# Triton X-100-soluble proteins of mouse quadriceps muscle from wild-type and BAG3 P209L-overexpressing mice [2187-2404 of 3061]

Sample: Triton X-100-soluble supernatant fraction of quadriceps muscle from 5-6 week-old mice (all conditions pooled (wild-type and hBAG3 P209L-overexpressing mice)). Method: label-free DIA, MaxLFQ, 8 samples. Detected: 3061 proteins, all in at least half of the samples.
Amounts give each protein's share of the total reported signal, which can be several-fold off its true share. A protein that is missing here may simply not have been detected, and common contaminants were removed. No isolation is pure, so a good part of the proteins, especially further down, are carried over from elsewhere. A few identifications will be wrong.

Large ribosomal subunit protein eL28 (Rpl28) — 35 ppm, usual location: cytoplasm
Apoptosis inhibitor 5 (Api5) — 35 ppm, usual location: nucleus and cytoplasm
GPI-anchor transamidase component PIGT (Pigt) — 35 ppm, usual location: endoplasmic reticulum
Putative RNA-binding protein Luc7-like 2 (Luc7l2) — 35 ppm, usual location: nucleus and nucleoplasm
Palmdelphin (Palmd) — 35 ppm, usual location: cytoplasm and cell projection
Ras-related protein Rab-8B (Rab8b) — 35 ppm, usual location: cell membrane and cytoplasmic vesicle
Sterol 26-hydroxylase, mitochondrial (Cyp27a1) — 34 ppm, usual location: mitochondrion
Vacuolar protein sorting-associated protein 4B (Vps4b/Vps4a) — 34 ppm, usual location: late endosome membrane
Serine/threonine-protein kinase 38 (Stk38) — 34 ppm, usual location: nucleus and cytoplasm
Ferritin light chain 1 (Ftl1) — 34 ppm, usual location: cytoplasm and cytoplasmic vesicle
DnaJ homolog subfamily B member 5 (Dnajb5) — 34 ppm
Mannosyl-oligosaccharide glucosidase (Mogs) — 34 ppm, usual location: endoplasmic reticulum
Protein DDI1 homolog 2 (Ddi2) — 34 ppm, usual location: cytoplasm and cytosol
116 kDa U5 small nuclear ribonucleoprotein component (Eftud2) — 34 ppm, usual location: nucleus
Vacuolar-sorting protein SNF8 (Snf8) — 34 ppm, usual location: cytoplasm and endosome membrane
BRISC complex subunit Abraxas 2 (Abraxas2) — 34 ppm, usual location: cytoplasm and nucleus
N(G),N(G)-dimethylarginine dimethylaminohydrolase 1 (Ddah1) — 34 ppm
Protein NDRG1 (Ndrg1) — 34 ppm, usual location: cytoplasm and cytosol
Fructosamine-3-kinase (Fn3k) — 34 ppm
NADH dehydrogenase [ubiquinone] 1 alpha subcomplex assembly factor 2 (Ndufaf2) — 34 ppm, usual location: mitochondrion
ADP-ribosylation factor-like protein 1 (Arl1) — 34 ppm, usual location: Golgi and membrane
Myozenin-2 (Myoz2) — 34 ppm, seen in 5 of 8, usual location: cytoplasm and myofibril
Polymerase delta-interacting protein 2 (Poldip2) — 34 ppm, usual location: mitochondrion and nucleus
Probable E3 ubiquitin-protein ligase HERC4 (Herc4) — 34 ppm, usual location: cytoplasm and cytosol
Trafficking protein particle complex subunit 2-like protein (Trappc2l) — 34 ppm, usual location: cytoplasm and perinuclear region
Phosphoribosyl pyrophosphate synthase-associated protein 1 (Prpsap1) — 34 ppm
Developmentally-regulated GTP-binding protein 2 (Drg2) — 34 ppm, usual location: nucleus and cytoplasm
Phospholipid phosphatase 3 (Plpp3) — 34 ppm, usual location: cell membrane and basolateral cell membrane
Collagen alpha-1(XV) chain (Col15a1) — 34 ppm, usual location: secreted and extracellular space
Protein S100-A16 (S100a16) — 34 ppm, usual location: nucleus and nucleolus
SUZ RNA-binding domain-containing (Szrd1) — 34 ppm
DEP domain-containing mTOR-interacting protein (Deptor) — 34 ppm, usual location: lysosome
Splicing factor 3B subunit 2 (Sf3b2) — 34 ppm, usual location: nucleus
Transportin-2 (Tnpo2) — 34 ppm, usual location: cytoplasm and nucleus
Inactive ADP-ribosyltransferase ARH2 (Adprhl1) — 34 ppm, usual location: cytoplasm and myofibril
ADP-ribose pyrophosphatase, mitochondrial (Nudt9) — 34 ppm, usual location: mitochondrion
Disks large homolog 1 (Dlg1) — 34 ppm, usual location: cell membrane and basolateral cell membrane
Collagen alpha-1(XVIII) chain (Col18a1) — 34 ppm, usual location: secreted and extracellular space
Poly(U)-binding-splicing factor PUF60 (Puf60) — 34 ppm, usual location: nucleus
Ankyrin-2 (Ank2) — 34 ppm, usual location: cytoplasm and cytoskeleton
Small ribosomal subunit protein mS35 (Mrps35) — 34 ppm, usual location: mitochondrion
Immunity-related GTPase family Q protein (Irgq) — 33 ppm, usual location: lysosome and cytoplasmic vesicle
Early endosome antigen 1 (Eea1) — 33 ppm, usual location: cytoplasm and early endosome membrane
1-acyl-sn-glycerol-3-phosphate acyltransferase epsilon (Agpat5) — 33 ppm, usual location: endoplasmic reticulum and nucleus
Sorbitol dehydrogenase (Sord) — 33 ppm, usual location: mitochondrion and cell projection
Guanine nucleotide-binding protein G(i) subunit alpha-3 (Gnai3) — 33 ppm, usual location: cytoplasm and cell membrane
Mannose-1-phosphate guanylyltransferase catalytic subunit beta (Gmppb) — 33 ppm, usual location: cytoplasm
Interferon-activable protein 205-A (Ifi205a) — 33 ppm, seen in 7 of 8, usual location: nucleus
Small ribosomal subunit protein mS34 (Mrps34) — 33 ppm, seen in 7 of 8, usual location: mitochondrion
UBX domain-containing protein 4 (Ubxn4) — 33 ppm, usual location: endoplasmic reticulum and nucleus
NAD-dependent protein deacylase sirtuin-5, mitochondrial (Sirt5) — 33 ppm, usual location: mitochondrion and cytoplasm
Heterogeneous nuclear ribonucleoprotein L-like (Hnrnpll) — 33 ppm, seen in 7 of 8
EF-hand domain-containing protein D2 (Efhd2) — 33 ppm, usual location: membrane raft
Coronin-6 (Coro6) — 33 ppm
IQCJ-SCHIP1 readthrough transcript protein (Iqcj-Schip1/Schip1) — 33 ppm, seen in 6 of 8, usual location: cell projection and axon
F-actin-capping protein subunit alpha-1 (Capza1) — 33 ppm, usual location: cytoplasm and cytoskeleton
Small ribosomal subunit protein uS9m (Mrps9) — 33 ppm, usual location: mitochondrion
Xin actin-binding repeat-containing protein 2 (Xirp2) — 33 ppm, usual location: cell junction
Putative phospholipase B-like 2 (Plbd2) — 32 ppm, seen in 7 of 8, usual location: lysosome
Alpha-ketoglutarate-dependent dioxygenase alkB homolog 3 (Alkbh3) — 32 ppm, usual location: nucleus and cytoplasm
Mitochondrial carrier homolog 1 (Mtch1) — 32 ppm, seen in 6 of 8, usual location: mitochondrion
Ras-related protein Rab-4B (Rab4b) — 32 ppm, seen in 6 of 8, usual location: cell membrane and early endosome membrane
Acyl-coenzyme A diphosphatase NUDT19 (Nudt19) — 32 ppm, usual location: peroxisome
Serine/threonine-protein phosphatase CPPED1 (Cpped1) — 32 ppm, usual location: cytoplasm
Transformer-2 protein homolog beta (Tra2b) — 32 ppm, usual location: nucleus
Microtubule-actin cross-linking factor 1, isoforms 1/2/3/4 (Macf1) — 32 ppm, seen in 7 of 8, usual location: cytoplasm and cytoskeleton
ADP-ribosylation factor-binding protein GGA1 (Gga1) — 32 ppm, usual location: Golgi and endosome membrane
Protein 4.1 (Epb41) — 32 ppm, usual location: nucleus and cytoplasm
BCL2/adenovirus E1B 19 kDa protein-interacting protein 3 (Bnip3) — 32 ppm, usual location: mitochondrion
LIM domain only 7 (Lmo7) — 32 ppm
Dolichol-phosphate mannosyltransferase subunit 1 (Dpm1) — 32 ppm, seen in 6 of 8, usual location: endoplasmic reticulum
Guanine nucleotide-binding protein-like 1 (Gnl1) — 32 ppm
Immunoglobulin-like and fibronectin type III domain-containing protein 1 (Igfn1) — 32 ppm, seen in 7 of 8, usual location: nucleus and cytoplasm
Catenin alpha-1 (Ctnna1) — 32 ppm, usual location: cytoplasm and cytoskeleton
Heterogeneous nuclear ribonucleoprotein H2 (Hnrnph2) — 32 ppm, seen in 6 of 8, usual location: nucleus and nucleoplasm
Alpha-parvin (Parva) — 32 ppm, usual location: cell junction and focal adhesion
Ribosomal protein S6 kinase beta-2 (Rps6kb2) — 32 ppm, usual location: cytoplasm and nucleus
MAP kinase-activated protein kinase 3 (Mapkapk3) — 32 ppm, usual location: nucleus and cytoplasm
Bis(5'-adenosyl)-triphosphatase enpp4 (Enpp4) — 32 ppm, usual location: cell membrane
Riboflavin kinase (Rfk) — 32 ppm, usual location: cytoplasm
Nucleobindin-2 (Nucb2) — 32 ppm, usual location: cytoplasm and perikaryon
Ras-related GTP-binding protein D (Rragd/Rragc) — 32 ppm, usual location: cytoplasm and nucleus
Serine/threonine-protein phosphatase 2A 56 kDa regulatory subunit epsilon isoform (Ppp2r5e) — 32 ppm, usual location: cytoplasm
Large ribosomal subunit protein uL4m (Mrpl4) — 32 ppm, seen in 7 of 8, usual location: mitochondrion
Epidermal growth factor receptor substrate 15-like 1 (Eps15l1) — 32 ppm, usual location: cell membrane and nucleus
Large ribosomal subunit protein mL45 (Mrpl45) — 32 ppm, usual location: mitochondrion
Protein Niban 1 (Niban1) — 32 ppm, usual location: cytoplasm and membrane
Small ribosomal subunit protein mS27 (Mrps27) — 32 ppm, usual location: cytoplasm and mitochondrion
Casein kinase I isoform delta (Csnk1d/Csnk1e) — 31 ppm, seen in 6 of 8, usual location: cytoplasm and nucleus
UPF0598 protein C8orf82 homolog (Q8VE95) — 31 ppm
Glutathione synthetase (Gss) — 31 ppm
Acetyl-coenzyme A synthetase, cytoplasmic (Acss2) — 31 ppm, usual location: cytoplasm and cytosol
Protein mago nashi homolog (Magoh/Magohb) — 31 ppm, usual location: nucleus and cytoplasm
Rho GTPase-activating protein 1 (Arhgap1) — 31 ppm, usual location: cytoplasm
Vesicle-associated membrane protein 8 (Vamp8) — 31 ppm, seen in 6 of 8, usual location: lysosome and late endosome membrane
Large ribosomal subunit protein mL49 (Mrpl49) — 31 ppm, usual location: mitochondrion
Glypican-4 (Gpc4) — 31 ppm, seen in 7 of 8, usual location: cell membrane and secreted
ADP-dependent glucokinase (Adpgk) — 31 ppm, usual location: secreted
GDP-L-fucose synthase (Gfus) — 31 ppm
Synaptosomal-associated protein 29 (Snap29) — 31 ppm, usual location: cytoplasm and Golgi
Calcium uptake protein 1, mitochondrial (Micu1) — 31 ppm, seen in 6 of 8, usual location: mitochondrion
Transportin-1 (Tnpo1) — 31 ppm, usual location: cytoplasm and nucleus
Muscleblind-like protein 1 (Mbnl1) — 31 ppm, usual location: nucleus and cytoplasm
Ribosome-releasing factor 2, mitochondrial (Gfm2) — 31 ppm, usual location: mitochondrion
Platelet endothelial cell adhesion molecule (Pecam1) — 31 ppm, usual location: cell membrane and membrane raft
Integrin alpha-V (Itgav) — 31 ppm, usual location: cell membrane and cell junction
Laforin (Epm2a) — 31 ppm, usual location: cytoplasm and endoplasmic reticulum
Large ribosomal subunit protein bL21m (Mrpl21) — 31 ppm, usual location: mitochondrion
Ubiquitin carboxyl-terminal hydrolase 24 (Usp24) — 31 ppm
Small ribosomal subunit protein uS5m (Mrps5) — 31 ppm, usual location: mitochondrion
Adiponectin (Adipoq) — 30 ppm, usual location: secreted
Afamin (Afm) — 30 ppm, usual location: secreted
Glutathione reductase, mitochondrial (Gsr) — 30 ppm, usual location: mitochondrion and cytoplasm
Lactadherin (Mfge8) — 30 ppm, usual location: membrane and secreted
Myomesin-3 (Myom3) — 30 ppm, seen in 7 of 8, usual location: cytoplasm and myofibril
TBC1 domain family member 4 (Tbc1d4) — 30 ppm, usual location: cytoplasm
Tetratricopeptide repeat protein 38 (Ttc38) — 30 ppm
Protein CREG1 (Creg1) — 30 ppm, seen in 7 of 8, usual location: secreted
Iron-sulfur cluster assembly factor IBA57, mitochondrial (Iba57) — 30 ppm, usual location: mitochondrion
Ataxin-10 (Atxn10) — 30 ppm, usual location: cytoplasm and perinuclear region
Cyclin-dependent kinase 5 (Cdk5) — 30 ppm, usual location: nucleus and cytoplasm
Ceramide transfer protein (Cert1) — 30 ppm, usual location: cytoplasm and Golgi
Peptidyl-prolyl cis-trans isomerase FKBP8 (Fkbp8) — 30 ppm, usual location: mitochondrion
Metalloreductase STEAP4 (Steap4) — 30 ppm, usual location: cell membrane and Golgi
TBC1 domain family member 1 (Tbc1d1) — 30 ppm, usual location: nucleus
CMRF35-like molecule 9 (Cd300lg) — 30 ppm, usual location: apical cell membrane and basolateral cell membrane
Phosphatidate cytidylyltransferase 2 (Cds2) — 30 ppm, usual location: endoplasmic reticulum
Ubiquitin domain-containing protein UBFD1 (Ubfd1) — 30 ppm
Translin-associated protein X (Tsnax) — 30 ppm, seen in 7 of 8, usual location: cytoplasm and perinuclear region
Serine hydroxymethyltransferase, cytosolic (Shmt1) — 30 ppm, seen in 5 of 8, usual location: cytoplasm
Very-long-chain (3R)-3-hydroxyacyl-CoA dehydratase 3 (Hacd3) — 30 ppm, usual location: endoplasmic reticulum
Paralemmin-1 (Palm) — 30 ppm, usual location: cell membrane and cell projection
2',3'-cyclic-nucleotide 3'-phosphodiesterase (Cnp) — 29 ppm, usual location: membrane and melanosome
Core-binding factor subunit beta (Cbfb) — 29 ppm, usual location: nucleus
N-terminal Xaa-Pro-Lys N-methyltransferase 1 (Ntmt1) — 29 ppm, usual location: nucleus
Reticulophagy regulator 1 (Retreg1) — 29 ppm, usual location: Golgi and endoplasmic reticulum
Glycerophosphodiester phosphodiesterase 1 (Gde1) — 29 ppm, usual location: cell membrane and cytoplasmic vesicle membrane
Single-stranded DNA-binding protein, mitochondrial (Ssbp1) — 29 ppm, usual location: mitochondrion
Solute carrier family 2, facilitated glucose transporter member 1 (Slc2a1) — 29 ppm, seen in 7 of 8, usual location: cell membrane and photoreceptor inner segment
Very low-density lipoprotein receptor (Vldlr) — 29 ppm, seen in 7 of 8, usual location: membrane and clathrin-coated pit
Ataxin-2-like protein (Atxn2l) — 29 ppm, usual location: membrane and cytoplasm
Serine/threonine-protein kinase PAK 1 (Pak1/Pak2) — 29 ppm, usual location: cytoplasm and cell junction
Cation-independent mannose-6-phosphate receptor (Igf2r) — 29 ppm, usual location: Golgi and endosome membrane
Stomatin (Stom) — 29 ppm, usual location: cell membrane and cytoplasm
LEM domain-containing protein 2 (Lemd2) — 29 ppm, usual location: nucleus and cytoplasm
EPM2A-interacting protein 1 (Epm2aip1) — 29 ppm, usual location: endoplasmic reticulum
TBC1 domain family member 15 (Tbc1d15) — 29 ppm, usual location: cytoplasm
Phosphoenolpyruvate carboxykinase [GTP], mitochondrial (Pck2) — 29 ppm, seen in 6 of 8, usual location: mitochondrion
Unconventional myosin-XVIIIa (Myo18a) — 29 ppm, usual location: Golgi and cytoplasm
Peroxisomal trans-2-enoyl-CoA reductase (Pecr) — 29 ppm, usual location: peroxisome
Leucine-rich repeat-containing protein 57 (Lrrc57) — 29 ppm, usual location: membrane
Ran-binding protein 3 (Ranbp3) — 29 ppm, usual location: cytoplasm and nucleus
Beta-1-syntrophin (Sntb1) — 29 ppm, usual location: cell membrane and sarcolemma
Protein YIF1B (Yif1b) — 29 ppm, usual location: endoplasmic reticulum and Golgi
Poly [ADP-ribose] polymerase 1 (Parp1) — 29 ppm, usual location: chromosome and nucleus
Mitochondrial nicotinamide adenine dinucleotide transporter SLC25A51 (Slc25a51) — 29 ppm, usual location: mitochondrion
Essential MCU regulator, mitochondrial (Smdt1) — 29 ppm, seen in 6 of 8, usual location: mitochondrion
Syntenin-1 (Sdcbp) — 29 ppm, seen in 7 of 8, usual location: cell junction and focal adhesion
Autophagy-related protein 9A (Atg9a) — 29 ppm, usual location: preautophagosomal structure membrane and cytoplasmic vesicle
Thyroid hormone receptor-associated protein 3 (Thrap3) — 29 ppm, seen in 7 of 8, usual location: nucleus and nucleoplasm
Splicing factor U2AF 65 kDa subunit (U2af2) — 29 ppm, usual location: nucleus
Procollagen-lysine,2-oxoglutarate 5-dioxygenase 1 (Plod1) — 28 ppm, seen in 7 of 8, usual location: rough endoplasmic reticulum membrane
DnaJ homolog subfamily C member 8 (Dnajc8) — 28 ppm, seen in 6 of 8, usual location: nucleus
Eukaryotic translation initiation factor 2B, subunit 3 (Eif2b3) — 28 ppm, seen in 6 of 8
Deoxyhypusine hydroxylase (Dohh) — 28 ppm, seen in 7 of 8
Legumain (Lgmn) — 28 ppm, usual location: lysosome
Large ribosomal subunit protein mL38 (Mrpl38) — 28 ppm, seen in 5 of 8, usual location: mitochondrion
Amidophosphoribosyltransferase (Ppat) — 28 ppm
Zinc finger CCCH domain-containing protein 15 (Zc3h15) — 28 ppm, usual location: cytoplasm and nucleus
Obscurin-like protein 1 (Obsl1) — 28 ppm, usual location: cytoplasm and perinuclear region
Spermine oxidase (Smox) — 28 ppm, seen in 6 of 8, usual location: cytoplasm and nucleus
Integrin beta-1-binding protein 2 (Itgb1bp2) — 28 ppm
Heat shock 70 kDa protein 12A (Hspa12a) — 28 ppm, usual location: cytoplasm and nucleus
Dephospho-CoA kinase domain-containing protein (Dcakd) — 28 ppm
Anamorsin (Ciapin1) — 28 ppm, usual location: cytoplasm and nucleus
Small ribosomal subunit protein mS23 (Mrps23) — 28 ppm, usual location: mitochondrion
Caprin-1 (Caprin1) — 28 ppm, usual location: cytoplasm and cytoplasmic ribonucleoprotein granule
Splicing factor 3B subunit 1 (Sf3b1) — 28 ppm, usual location: nucleus
Complement factor H (Cfh) — 28 ppm, usual location: secreted
Enoyl-CoA hydratase domain-containing protein 3, mitochondrial (Echdc3) — 28 ppm, usual location: mitochondrion
Alpha-2-antiplasmin (Serpinf2) — 28 ppm, usual location: secreted
Exocyst complex component 4 (Exoc4) — 28 ppm, usual location: midbody and midbody ring
BAG family molecular chaperone regulator 2 (Bag2) — 28 ppm, seen in 7 of 8
Dual specificity phosphatase 28 (Dusp28) — 28 ppm
Thrombospondin-1 (Thbs1) — 28 ppm, seen in 6 of 8, usual location: secreted and cell surface
Serine/threonine-protein kinase WNK1 (Wnk1) — 28 ppm, usual location: cytoplasm and nucleus
Plasma protease C1 inhibitor (Serping1) — 28 ppm, usual location: secreted
Polypyrimidine tract-binding protein 2 (Ptbp2) — 28 ppm, usual location: nucleus
Translocation protein SEC63 homolog (Sec63) — 28 ppm, usual location: endoplasmic reticulum
Inhibitor of carbonic anhydrase (Inhca) — 28 ppm, usual location: secreted
Sister chromatid cohesion protein PDS5 homolog B (Pds5b) — 27 ppm, usual location: nucleus
Chaperone Ric-8A (Ric8a) — 27 ppm, usual location: cytoplasm and cell cortex
ABI family member 3-binding protein (Abi3bp) — 27 ppm
Mitochondrial intermediate peptidase (Mipep) — 27 ppm, usual location: mitochondrion
Heat shock 70 kDa protein 4L (Hspa4l) — 27 ppm, usual location: cytoplasm and nucleus
Large ribosomal subunit protein bL28m (Mrpl28) — 27 ppm, seen in 7 of 8, usual location: mitochondrion
Ubiquitin-like-conjugating enzyme ATG3 (Atg3) — 27 ppm, usual location: cytoplasm
Endothelial protein C receptor (Procr) — 27 ppm, usual location: membrane
Guanine nucleotide-binding protein G(I)/G(S)/G(T) subunit beta-2 (Gnb2) — 27 ppm, usual location: cytoplasm and perinuclear region
Sec1 family domain-containing protein 1 (Scfd1) — 27 ppm, usual location: cytoplasm and endoplasmic reticulum
Ubiquitin-conjugating enzyme E2 H (Ube2h) — 27 ppm
Protein S100-A1 (S100a1) — 27 ppm, usual location: cytoplasm and sarcoplasmic reticulum
SUMO-activating enzyme subunit 2 (Uba2) — 27 ppm, usual location: cytoplasm and nucleus
Immunoglobulin heavy constant gamma 2C (Ighg2c) — 27 ppm, seen in 7 of 8
Vesicle-associated membrane protein 7 (Vamp7) — 27 ppm, seen in 7 of 8, usual location: cytoplasmic vesicle and secretory vesicle membrane
Transcriptional coactivator YAP1 (Yap1) — 27 ppm, usual location: cytoplasm and nucleus
Long-chain fatty acid transport protein 4 (Slc27a4) — 27 ppm, usual location: endoplasmic reticulum
Zyxin (Zyx) — 27 ppm, usual location: cytoplasm and cytoskeleton
Beta-2-syntrophin (Sntb2) — 26 ppm, seen in 6 of 8, usual location: membrane and cytoplasmic vesicle
Protein phosphatase 1G (Ppm1g) — 26 ppm, usual location: nucleus and membrane
PALM2-AKAP2 fusion protein (Pakap) — 26 ppm, seen in 7 of 8, usual location: apical cell membrane
mRNA cap guanine-N(7) methyltransferase (Rnmt) — 26 ppm, usual location: nucleus
Clathrin interactor 1 (Clint1) — 26 ppm, usual location: cytoplasm and perinuclear region
AP-3 complex subunit beta-1 (Ap3b1) — 26 ppm, usual location: cytoplasmic vesicle and clathrin-coated vesicle membrane
Ubiquitin carboxyl-terminal hydrolase 7 (Usp7) — 26 ppm, usual location: nucleus and cytoplasm
Peroxisomal coenzyme A diphosphatase NUDT7 (Nudt7) — 26 ppm, usual location: peroxisome
Transcription elongation factor SPT5 (Supt5h) — 26 ppm, usual location: nucleus
MAP7 domain-containing protein 1 (Map7d1) — 26 ppm, usual location: cytoplasm and cytoskeleton